== APLF – Aprataxin and PNK-like factor, Homo sapiens [Q8IW19] ==

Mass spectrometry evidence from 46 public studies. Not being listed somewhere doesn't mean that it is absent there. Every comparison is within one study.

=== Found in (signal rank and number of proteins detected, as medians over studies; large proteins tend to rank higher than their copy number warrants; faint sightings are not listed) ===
  WM239A cells: no. 860 of 7200 (1 study)
  PANC-1 and stellate cell co-culture: no. 650 of 2200 (1 study)
  skin: no. 2100 of 5200 (1 study)
  epidermis: no. 1600 of 2600 (1 study)
  PC-3 cells: no. 3100 of 6600 (2 studies, 2000 to 4200)
  RC-K8 cells: no. 3600 of 7800 (1 study)
  lymphoma cell lines: no. 4200 of 9100 (1 study)
  MFM223 and MDA-MB-231 cells: no. 3800 of 6900 (1 study)
  RCC4 cells: no. 3800 of 6300 (1 study)
  U2OS cells: no. 4800 of 9300 (2 studies, 3400 to 6200)
  hESC-derived organoids: no. 4200 of 7200 (1 study)
  skin tumor: no. 4400 of 6500 (1 study)
  CD4+ T cells: no. 4900 of 7700 (1 study)
  HFFF-TERT fibroblasts (Homo sapiens with human cytomegalovirus): no. 4800 of 7300 (1 study)
  melanoma cells: no. 4900 of 7400 (1 study)
  induced pluripotent stem cells: no. 5400 of 8600 (2 studies, 5000 to 5900)
  SH-SY5Y cells: no. 5600 of 8400 (1 study)
  MDA-MB-231 cells: no. 6400 of 9500 (2 studies)
  kidney tubular epithelial cells: no. 6400 of 9200 (1 study)

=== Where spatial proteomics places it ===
  nucleus: NCI-H2009 cells, SGBS preadipocytes

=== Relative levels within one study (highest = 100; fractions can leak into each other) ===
  HCC1187 cells 100, HCC1569 cells 85, BT-549 cells 70, HCC1954 cells 52, down to SK-BR-3 cells 13
  HCC1143 cells 100, SUM149PT cells 75, BT-20 cells 41, MDA-MB-157 cells 41, down to T47D cells 7
  MDA-MB-231 cells 100, SUM185PE cells 83, MDA-MB-468 cells 78, BT-549 cells 69, down to MDA-MB-453 cells 44
  HPB-ALL cells 100, REH cells 79, DND-41 cells 79, SUP-B15 cells 77, down to ALL-SIL cells 24
  fractions of neural stem cells: nucleus 100, whole 38, cytosol 37

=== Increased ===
  embryoid bodies differentiated from human HS980 embryonic stem cells vs human HS980 embryonic stem cells; embryoid body differentiation vs undifferentiated stem cells: 1.9-fold (n=3)
  human HCT116 cells with auxin-inducible degron-tagged UPF1; auxin-induced UPF1 depletion (12 h) vs DMSO: 1.5-fold (n=3)
  human HCT116 cells with auxin-inducible degron-tagged UPF1; auxin-induced UPF1 depletion (15 h) vs DMSO: 2.2-fold (n=5)
  human HCT116 cells with auxin-inducible degron-tagged UPF1; auxin-induced UPF1 depletion (18 h) vs DMSO: 2.1-fold (n=5)
  human HCT116 cells with auxin-inducible degron-tagged UPF1; auxin-induced UPF1 depletion (24 h) vs DMSO: 2.3-fold (n=4)
  human HEK cells with inducible His-tagged AFG3L2; doxycycline-induced AFG3L2 E408Q vs uninduced (DMSO): 1.8-fold (n=5)
  human HEK cells with inducible His-tagged SPG7; doxycycline-induced SPG7 E409Q vs uninduced (DMSO): 2.1-fold (n=5)
  human HEK293T cells; cysteine-free medium vs complete medium (24 h): 2.3-fold (n=4)
  H9 human embryonic stem cells differentiating into induced neurons by NGN2 induction; day 1 vs day 0 of neuronal differentiation: 1.6-fold (n=2)
  H9 human embryonic stem cells differentiating into induced neurons by NGN2 induction; day 2 vs day 0 of neuronal differentiation: 1.9-fold (n=2)
  human induced pluripotent stem cells 201B7 vs human dermal fibroblasts HDF1388 in culture; iPSC 201B7 vs parental dermal fibroblasts: 2-fold (n=3)
  human NCI-H1944 lung adenocarcinoma cells; IFN-γ (48 h) vs no IFN-γ, both with PTP4A1 siRNA: 1.5-fold (n=3)
  human PANC-1 pancreatic cancer cells; RMC-7977 (168 h) vs DMSO: 1.5-fold (n=3)
  chromatin fraction of human U2OS cells; H2O2 (60 min) vs untreated: 2-fold (n=4)

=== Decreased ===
  human Calu-3 lung adenocarcinoma cells; alpha variant SARS-CoV-2 (7 days) vs not infected: 1.4-fold (n=3)
  colorectal carcinoma tissue vs colorectal adenoma tissue; colorectal cancer vs adenoma: 1.6-fold (n=30)
  human HEK293T cells; MLN4924 vs DMSO in complete medium: 2-fold (n=4)
  human HEK293T cells; MG132 vs DMSO in cysteine-free medium: 2-fold (n=4)
  human HT-1080 fibrosarcoma cells; elesclomol with CuCl2 vs vehicle (DMSO): 1.3-fold (n=3)
  proliferative early-passage human IMR90 lung fibroblasts; Inflachromene (5 days) vs untreated: 1.9-fold (n=3)
  human hiPSC-derived Ngn2-induced neurons vs human hiPSCs; Ngn2-induced neurons (18 days) vs hiPSCs: 7.7-fold (n=2)
  human iPSC-derived cardiomyocytes; day 60 vs day 5 of maturation, cTnC D65A mutant: quantified only in D65A day 5 (n=3)
  human KOLF2.1J iPSCs differentiated into neurons in culture; day 10 of neuronal differentiation vs undifferentiated iPSCs: 3.7-fold (n=5)

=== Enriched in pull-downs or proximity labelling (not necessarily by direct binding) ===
  Af1521 macrodomain pull-downs from human HEK293T cells expressing YFP-PARP14 vs empty control-bead pull-downs from human HEK293T cells expressing YFP-PARP14; Af1521 beads vs empty beads, with wild-type PARP14 expressed: quantified only in WT Af1521 (n=5, technical repeats)
  Af1521 macrodomain pull-downs from human HEK293T cells expressing YFP-PARP14 vs empty control-bead pull-downs from human HEK293T cells expressing YFP-PARP14; Af1521 beads vs empty beads, with macrodomain 1 mutant PARP14 expressed: quantified only in MD1 Af1521 (n=5, technical repeats)
  lysates of interferon-treated, differentiated HBV-replicating HepG2H1.3 cells, pulled down with streptavidin beads; double-stranded DNA oligomer 033 pull-down vs beads only: quantified only in dsDNA 033 (n=4)
  anti-GFP pull-downs from human U2OS (FRT) cells expressing GFP-tagged proteins; PARP1-GFP pull-down vs GFP alone, unirradiated: quantified only in PARP1 (n=4)

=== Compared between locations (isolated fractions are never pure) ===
  human neural stem cells; nucleus vs whole cell input: 2.6-fold higher (n=4)
  human neural stem cells; nucleus vs cytosol: 2.7-fold higher (n=4)

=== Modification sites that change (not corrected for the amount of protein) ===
  T158 phosphorylation (Q8IW19): human cardiac myocytes (HCM) in culture; 10% serum (10 min) vs untreated: 2.8-fold higher (n=4)